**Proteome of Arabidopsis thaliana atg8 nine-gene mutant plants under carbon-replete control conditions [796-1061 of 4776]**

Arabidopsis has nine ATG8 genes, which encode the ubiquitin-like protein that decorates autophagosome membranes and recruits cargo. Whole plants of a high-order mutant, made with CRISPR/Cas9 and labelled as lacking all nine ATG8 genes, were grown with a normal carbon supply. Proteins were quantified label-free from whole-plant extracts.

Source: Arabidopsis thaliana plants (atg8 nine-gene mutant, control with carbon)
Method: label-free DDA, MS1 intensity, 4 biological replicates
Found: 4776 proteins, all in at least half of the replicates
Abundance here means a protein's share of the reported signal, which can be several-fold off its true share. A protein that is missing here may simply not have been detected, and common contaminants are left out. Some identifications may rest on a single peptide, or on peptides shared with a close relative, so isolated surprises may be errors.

rank	gene_name	protein_name	amount (%)
796	CBR2	NADH-cytochrome b5 reductase-like protein	0.02
797	ACP4	Acyl carrier protein 4, chloroplastic	0.02
798	SQD1	UDP-sulfoquinovose synthase, chloroplastic	0.02
799	PCNA	Proliferating cellular nuclear antigen 1	0.02
800	At1g30630	Coatomer subunit epsilon-1	0.02
801	At4g19880	Uncharacterized protein At4g19880	0.02
802	At3g58140	Phenylalanine--tRNA ligase, chloroplastic/mitochondrial	0.02
803	At2g44050	6,7-dimethyl-8-ribityllumazine synthase, chloroplastic	0.02
804	RPL21	Large ribosomal subunit protein bL21c	0.02
805	At1g60420	Probable nucleoredoxin 1	0.02
806	FLA8	Fasciclin-like arabinogalactan protein 8	0.02
807	AT5G36210.1		0.02
808	MDAR3	Monodehydroascorbate reductase 3	0.019
809	At5g26280	AT5g26280/T19G15_130	0.019
810	TIM	Triosephosphate isomerase, chloroplastic	0.019
811	At1g78850	EP1-like glycoprotein 3	0.019
812	HSP90-6	Heat shock protein 90-6, mitochondrial	0.019
813	GSA2	Glutamate-1-semialdehyde 2,1-aminomutase 2, chloroplastic	0.019
814	RPS7B	Small ribosomal subunit protein eS7y	0.019
815	At1g76160	SKU5 similar 5	0.019
816	EMB3003	Dihydrolipoyllysine-residue acetyltransferase component 5 of pyruvate dehydrogenase complex, chloroplastic	0.019
817	GDI2	Guanosine nucleotide diphosphate dissociation inhibitor 2	0.019
818	GSTF6	Glutathione S-transferase F6	0.019
819	ERD14	Dehydrin ERD14	0.019
820	OTC	Ornithine transcarbamylase, chloroplastic	0.019
821	AT3G53750.1	actin 3	0.019
822	RPL28C	Large ribosomal subunit protein eL28y	0.019
823	DHAR2	Glutathione S-transferase DHAR2	0.019
824	At1g62780	Dimethylallyl, adenosine tRNA methylthiotransferase	0.019
825	PGR3	Pentatricopeptide repeat-containing protein At4g31850, chloroplastic	0.019
826	VDAC1	Mitochondrial outer membrane protein porin 1	0.019
827	ANN2	Annexin D2	0.019
828	TIF3C1	Eukaryotic translation initiation factor 3 subunit C	0.019
829	AKR2B	Ankyrin repeat domain-containing protein 2B	0.019
830	GLU2	Ferredoxin-dependent glutamate synthase 2, chloroplastic	0.018
831	SAL1	3'(2'),5'-bisphosphate nucleotidase 1	0.018
832	CAS	Exportin-2	0.018
833	RGP5	Probable UDP-arabinopyranose mutase 5	0.018
834	REC2	Protein REDUCED CHLOROPLAST COVERAGE 2	0.018
835	UGT74B1	UDP-glycosyltransferase 74B1	0.018
836	RFS6	Probable galactinol--sucrose galactosyltransferase 6	0.018
837	At1g07750	AT1G07750 protein	0.018
838	At2g20360	NADH dehydrogenase [ubiquinone] 1 alpha subcomplex subunit 9, mitochondrial	0.018
839	At2g32520	Alpha/beta-Hydrolases superfamily protein	0.018
840	rps15	Small ribosomal subunit protein uS15c	0.018
841	At3g08943	ARM repeat superfamily protein	0.018
842	ACR12	ACT domain-containing protein ACR12	0.018
843	ALDH5F1	Succinate-semialdehyde dehydrogenase, mitochondrial	0.018
844	RPL27	Large ribosomal subunit protein bL27c	0.018
845	RPS27D	Small ribosomal subunit protein eS27w	0.018
846	AMC4	Metacaspase-4	0.018
847	ATPD	ATP synthase subunit delta, chloroplastic	0.018
848	FPS2	Farnesyl pyrophosphate synthase 2	0.018
849	G6PD6	Glucose-6-phosphate 1-dehydrogenase 6, cytoplasmic	0.018
850	GSTU5	Glutathione S-transferase U5	0.018
851	DHS2	Phospho-2-dehydro-3-deoxyheptonate aldolase 2, chloroplastic	0.018
852	At5g44720	(thale cress) hypothetical protein	0.018
853	TIF4A-3	Eukaryotic initiation factor 4A-3	0.018
854	At3g08030	Uncharacterized protein At3g08030	0.017
855	CAM7	Calmodulin-7	0.017
856	PIP2-1	Aquaporin PIP2-1	0.017
857	NAGK	Acetylglutamate kinase, chloroplastic	0.017
858	TIP1-2	Aquaporin TIP1-2	0.017
859	At1g01080	RNA-binding (RRM/RBD/RNP motifs) family protein	0.017
860	ATPC	ATP synthase subunit gamma, mitochondrial	0.017
861	KPNB1	Importin subunit beta-1	0.017
862	TRN1	Transportin-1	0.017
863	RPL31	Large ribosomal subunit protein bL31c	0.017
864	LAP2	Leucine aminopeptidase 2, chloroplastic	0.017
865	TPL	Protein TOPLESS	0.017
866	PHOS32	Universal stress protein PHOS32	0.017
867	DIM	Delta(24)-sterol reductase	0.017
868	CLPB4	Chaperone protein ClpB4, mitochondrial	0.017
869	KAB1	Probable voltage-gated potassium channel subunit beta	0.017
870	GDH3	Glycine cleavage system H protein 3, mitochondrial	0.017
871	UGD4	UDP-glucose 6-dehydrogenase 4	0.017
872	CLPT2	ATP-dependent Clp protease ATP-binding subunit CLPT2, chloroplastic	0.017
873	At5g15610	Uncharacterized protein At5g15610	0.017
874	TPLATE	Protein TPLATE	0.017
875	GSTU13	Glutathione S-transferase U13	0.017
876	PBC1	Proteasome subunit beta type-3-A	0.017
877	RPN10	26S proteasome non-ATPase regulatory subunit 4 homolog	0.017
878	UBC36	Ubiquitin-conjugating enzyme E2 36	0.017
879	At3g17020	AT3g17020/K14A17_14	0.017
880	NMT1	Glycylpeptide N-tetradecanoyltransferase 1	0.017
881	CHLH	Magnesium-chelatase subunit ChlH, chloroplastic	0.017
882	BTF3	Basic transcription factor 3	0.017
883	SEC24A	Protein transport protein SEC24 A	0.017
884	At1g12230	transaldolase	0.017
885	At1g68590	Small ribosomal subunit protein cS23z	0.017
886	TAT	Tyrosine aminotransferase	0.017
887	JAL10	Jacalin-related lectin 10	0.016
888	GLB1	Nitrogen regulatory protein P-II homolog	0.016
889	PDH-E1 BETA	Pyruvate dehydrogenase E1 component subunit beta-2, chloroplastic	0.016
890	UROS	Uroporphyrinogen-III synthase, chloroplastic	0.016
891	psbD	Photosystem II D2 protein	0.016
892	At3g12260	NADH dehydrogenase [ubiquinone] 1 alpha subcomplex subunit 6	0.016
893	P5CSB	Delta-1-pyrroline-5-carboxylate synthase B	0.016
894	ASN1	Asparagine synthetase [glutamine-hydrolyzing] 1	0.016
895	At1g04420	Aldo/keto reducatase family protein	0.016
896	BIG	Auxin transport protein BIG	0.016
897	CLPB3	Chaperone protein ClpB3, chloroplastic	0.016
898	UPP	Uracil phosphoribosyltransferase, chloroplastic	0.016
899	HISN1B	ATP phosphoribosyltransferase 2, chloroplastic	0.016
900	At4g21580	Enoyl reductase (ER) domain-containing protein	0.016
901	RAF1.1	Rubisco accumulation factor 1.1, chloroplastic	0.016
902	HOP2	Hsp70-Hsp90 organizing protein 2	0.016
903	UBP6	Ubiquitin carboxyl-terminal hydrolase 6	0.016
904	At5g08530	NADH dehydrogenase [ubiquinone] flavoprotein 1, mitochondrial	0.016
905	At5g14910	AT5g14910/F2G14_30	0.016
906	MAM3	Methylthioalkylmalate synthase 3, chloroplastic	0.016
907	CP12-1	Calvin cycle protein CP12-1, chloroplastic	0.016
908	HOP1	Hsp70-Hsp90 organizing protein 1	0.016
909	At1g67280	Probable lactoylglutathione lyase, chloroplastic	0.016
910	AT1G03220.1	secreted aspartic protease 2	0.016
911	ABCG36	ABC transporter G family member 36	0.016
912	RPL18	Large ribosomal subunit protein uL18c	0.016
913	GLY3	Persulfide dioxygenase ETHE1 homolog, mitochondrial	0.015
914	At2g10940	At2g10940/F15K19.1	0.015
915	P67	Pentatricopeptide repeat-containing protein At4g16390, chloroplastic	0.015
916	AHB2	Anaerobic nitrite reductase AHB2	0.015
917	UGD2	UDP-glucose 6-dehydrogenase 2	0.015
918	BCCP1	Biotin carboxyl carrier protein of acetyl-CoA carboxylase 1, chloroplastic	0.015
919	RH38	DEAD-box ATP-dependent RNA helicase 38	0.015
920	HPR2	Glyoxylate/hydroxypyruvate reductase A HPR2	0.015
921	VDAC2	Mitochondrial outer membrane protein porin 2	0.015
922	PDIL1-3	Protein disulfide isomerase-like 1-3	0.015
923	At3g18860	Transducin family protein / WD-40 repeat family protein	0.015
924	ACLB-1	ATP-citrate synthase beta chain protein 1	0.015
925	HINT1	Adenylylsulfatase HINT1	0.015
926	At5g38830	Cysteine--tRNA ligase 2, cytoplasmic	0.015
927	GPX1	Phospholipid hydroperoxide glutathione peroxidase 1, chloroplastic	0.015
928	GATB	Glutamyl-tRNA(Gln) amidotransferase subunit B, chloroplastic/mitochondrial	0.015
929	ABCI6	ABC transporter I family member 6, chloroplastic	0.015
930	PFK5	ATP-dependent 6-phosphofructokinase 5, chloroplastic	0.015
931	AT4G17100.1		0.015
932	At3g49470	Nascent polypeptide-associated complex subunit alpha-like protein 2	0.015
933	RABA1B	Ras-related protein RABA1b	0.015
934	At5g66420	AT5g66420/K1F13_7	0.015
935	PLIP1	Phospholipase A1 PLIP1, chloroplastic	0.015
936	CYFBP	Fructose-1,6-bisphosphatase, cytosolic	0.015
937	psbB	Photosystem II CP47 reaction center protein	0.015
938	SCPL49	Serine carboxypeptidase-like 49	0.015
939	At3g53180	nodulin/glutamine synthase-like protein	0.015
940	At1g14210	Uncharacterized protein	0.015
941	DAPB1	4-hydroxy-tetrahydrodipicolinate reductase 1, chloroplastic	0.015
942	HCF136	Photosystem II stability/assembly factor HCF136, chloroplastic	0.015
943	RPS25B	Small ribosomal subunit protein eS25y	0.015
944	BAM5	Beta-amylase 5	0.015
945	NQR	NADPH:quinone oxidoreductase	0.015
946	ACX4	Acyl-coenzyme A oxidase 4, peroxisomal	0.015
947	AFB3	Protein AUXIN SIGNALING F-BOX 3	0.015
948	PP2A4	Serine/threonine-protein phosphatase PP2A-4 catalytic subunit	0.015
949	NTF2A	Nuclear transport factor 2A	0.015
950	PDC2	Pyruvate decarboxylase 2	0.015
951	NLP3	Omega-amidase, chloroplastic	0.015
952	At1g80480	plastid transcriptionally active 17	0.015
953	CYT1	Mannose-1-phosphate guanylyltransferase 1	0.015
954	ISS1	Aromatic aminotransferase ISS1	0.015
955	BIG5	Brefeldin A-inhibited guanine nucleotide-exchange protein 5	0.014
956	SSU2	3-isopropylmalate dehydratase small subunit 2	0.014
957	RD21A	Cysteine proteinase RD21A	0.014
958	At4g37300	maternal effect embryo arrest 59	0.014
959	PBB1	Proteasome subunit beta type-7-A	0.014
960	AT5G25757.1		0.014
961	CCaP2	Cytosolic calcium-binding protein 2	0.014
962	UPL2	E3 ubiquitin-protein ligase UPL2	0.014
963	SPDSYN2	Spermidine synthase 2	0.014
964	PGL3	6-phosphogluconolactonase 3, chloroplastic	0.014
965	RPS6A	Small ribosomal subunit protein eS6z	0.014
966	GSTU17	Glutathione S-transferase U17	0.014
967	At2g05830	Methylthioribose-1-phosphate isomerase	0.014
968	SAHH2	Adenosylhomocysteinase 2	0.014
969	NADP-ME4	NADP-dependent malic enzyme 4, chloroplastic	0.014
970	TMN12	Transmembrane 9 superfamily member 12	0.014
971	PFP-ALPHA2	Pyrophosphate--fructose 6-phosphate 1-phosphotransferase subunit alpha 2	0.014
972	AGT2	Alanine--glyoxylate aminotransferase 2 homolog 1, mitochondrial	0.014
973	AT5G56350.1		0.014
974	IBI1	Aspartate--tRNA ligase 2, cytoplasmic	0.014
975	accD	Acetyl-coenzyme A carboxylase carboxyl transferase subunit beta, chloroplastic	0.014
976	At5g13030	SELENOPROTEIN O	0.014
977	RPS28C	Small ribosomal subunit protein eS28x	0.014
978	At5g48480	Uncharacterized protein At5g48480	0.014
979	PME18	Pectinesterase/pectinesterase inhibitor 18	0.014
980	At4g28440	Uncharacterized protein At4g28440	0.014
981	PATL1	Patellin-1	0.014
982	CYTB5-E	Cytochrome b5 isoform E	0.014
983	B''BETA	Serine/threonine protein phosphatase 2A regulatory subunit B''beta	0.014
984	BFRUCT4	Acid beta-fructofuranosidase 4, vacuolar	0.014
985	UGT88A1	UDP-glycosyltransferase 88A1	0.014
986	FLA2	Fasciclin-like arabinogalactan protein 2	0.014
987	ALDH6B2	Methylmalonate-semialdehyde dehydrogenase [acylating], mitochondrial	0.014
988	GLN1-1	Glutamine synthetase cytosolic isozyme 1-1	0.014
989	EMB1467	NADH dehydrogenase [ubiquinone] iron-sulfur protein 1, mitochondrial	0.014
990	IMDH3	3-isopropylmalate dehydrogenase 3, chloroplastic	0.014
991	At5g16450	Putative 4-hydroxy-4-methyl-2-oxoglutarate aldolase 2	0.014
992	RPL7D	Large ribosomal subunit protein uL30w	0.014
993	At4g02580	NADH dehydrogenase [ubiquinone] flavoprotein 2, mitochondrial	0.014
994	GNAT8	GCN5-related N-acetyltransferase 8	0.014
995	At1g73230	Nascent polypeptide-associated complex subunit beta	0.014
996	RPL29	Large ribosomal subunit protein uL29c	0.014
997	At5g66090	Cell wall integrity/stress response component	0.014
998	GWD1	Alpha-glucan water dikinase 1, chloroplastic	0.014
999	VAMP714	Vesicle-associated membrane protein 714	0.014
1000	CXE12	Probable carboxylesterase 12	0.014
1001	XPO1	Protein EXPORTIN 1A	0.014
1002	NAP1;1	Nucleosome assembly protein 1;1	0.014
1003	LHCA3	Photosystem I chlorophyll a/b-binding protein 3-1, chloroplastic	0.014
1004	PNSL5	Photosynthetic NDH subunit of lumenal location 5, chloroplastic	0.014
1005	KTI4	Kunitz trypsin inhibitor 4	0.014
1006	AXS2	UDP-D-apiose/UDP-D-xylose synthase 2	0.014
1007	PNP1	Polyribonucleotide nucleotidyltransferase 1, chloroplastic	0.014
1008	At5g14260	Uncharacterized protein At5g14260	0.014
1009	GSDA	Guanosine deaminase	0.014
1010	At4g39970	Haloacid dehalogenase-like hydrolase domain-containing protein At4g39970	0.013
1011	At5g66530	glucose-6-phosphate 1-epimerase	0.013
1012	CLPR2	ATP-dependent Clp protease proteolytic subunit-related protein 2, chloroplastic	0.013
1013	CSP2	Cold shock protein 2	0.013
1014	NATA1	L-ornithine N5-acetyltransferase NATA1	0.013
1015	FTSZ1	Cell division protein FtsZ homolog 1, chloroplastic	0.013
1016	RHM2	Trifunctional UDP-glucose 4,6-dehydratase/UDP-4-keto-6-deoxy-D-glucose 3,5-epimerase/UDP-4-keto-L-rhamnose-reductase RHM2	0.013
1017	MVD1	Diphosphomevalonate decarboxylase MVD1, peroxisomal	0.013
1018	GRF5	14-3-3-like protein GF14 upsilon	0.013
1019	DEGP2	Protease Do-like 2, chloroplastic	0.013
1020	NAD-ME1	NAD-dependent malic enzyme 1, mitochondrial	0.013
1021	CSY3	Citrate synthase 3, peroxisomal	0.013
1022	GRXS17	Monothiol glutaredoxin-S17	0.013
1023	BIP1	Heat shock 70 kDa protein BIP1	0.013
1024	At3g53560	Uncharacterized protein	0.013
1025	HISN1A	ATP phosphoribosyltransferase 1, chloroplastic	0.013
1026	HEL	Hevein-like preproprotein	0.013
1027	AVP1	Pyrophosphate-energized vacuolar membrane proton pump 1	0.013
1028	At2g37690	phosphoribosylaminoimidazole carboxylase	0.013
1029	GRXS16	Bifunctional monothiol glutaredoxin-S16, chloroplastic	0.013
1030	At3g17940	Aldose 1-epimerase	0.013
1031	RAF1.2	Rubisco accumulation factor 1.2, chloroplastic	0.013
1032	RPN9A	26S proteasome non-ATPase regulatory subunit 13 homolog A	0.013
1033	ARA1	L-arabinokinase	0.013
1034	NIA1	Nitrate reductase [NADH] 1	0.013
1035	AT3G19830.4		0.013
1036	At5g20160	H/ACA ribonucleoprotein complex subunit 2	0.013
1037	FOLD4	Bifunctional protein FolD 4, chloroplastic	0.013
1038	At1g50380	Prolyl endopeptidase	0.013
1039	LTP2	Non-specific lipid-transfer protein 2	0.013
1040	At5g46580	Pentatricopeptide repeat-containing protein At5g46580, chloroplastic	0.013
1041	TPS7	Probable alpha,alpha-trehalose-phosphate synthase [UDP-forming] 7	0.013
1042	LKHA4	Leucine aminopeptidase	0.013
1043	At3g57050	Cystathionine beta-lyase, chloroplastic	0.013
1044	DDB1A	DNA damage-binding protein 1a	0.013
1045	OVA6	Proline--tRNA ligase, chloroplastic/mitochondrial	0.013
1046	At4g13360	3-hydroxyisobutyryl-CoA hydrolase-like protein 3, mitochondrial	0.013
1047	GER2	Putative GDP-L-fucose synthase 2	0.013
1048	VHA-H	V-type proton ATPase subunit H	0.013
1049	At3g01520	Universal stress protein A-like protein	0.013
1050	SVR3	Putative elongation factor TypA-like SVR3, chloroplastic	0.012
1051	At1g59960	NADP-dependent oxidoreductase domain-containing protein	0.012
1052	SBE2.2	1,4-alpha-glucan-branching enzyme 2-2, chloroplastic/amyloplastic	0.012
1053	CLPC2	Chaperone protein ClpC2, chloroplastic	0.012
1054	PAPP5	Serine/threonine-protein phosphatase 5	0.012
1055	At1g76140	Prolyl endopeptidase	0.012
1056	PYR4	Dihydroorotase, mitochondrial	0.012
1057	At1g56580	SMALLER WITH VARIABLE BRANCHES	0.012
1058	ARP2	Large ribosomal subunit protein uL3y	0.012
1059	VLN3	Villin-3	0.012
1060	PPA2	Soluble inorganic pyrophosphatase 2	0.012
1061	At2g27680	At2g27680/F15K20.22	0.012